## Tyrosine 3-monooxygenase/tryptophan 5-monooxygenase activation protein beta (PABPC1L) in Canis lupus

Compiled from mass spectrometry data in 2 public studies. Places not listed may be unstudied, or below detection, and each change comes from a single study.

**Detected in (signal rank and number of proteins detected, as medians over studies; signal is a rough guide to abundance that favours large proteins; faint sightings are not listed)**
* endothelial colony-forming cells	#160 of 7200 (1 study)
* SI-6 cells (Canis lupus familiaris with Influenza A virus)	#370 of 1300 (1 study)
* MDCK cells (Canis lupus familiaris with Influenza A virus)	#520 of 1300 (1 study)